N-Methylglutamine

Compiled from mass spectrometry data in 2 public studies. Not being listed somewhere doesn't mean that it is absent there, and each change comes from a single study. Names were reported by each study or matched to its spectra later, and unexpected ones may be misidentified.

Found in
• urine (Rattus norvegicus)	1 study
• cultured cells (Ruegeria pomeroyi)	1 study

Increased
• homarine vs glucose [Ruegeria pomeroyi DSS-3 cells collected on filters from glucose minimal medium cultures]: 210-fold (n=3)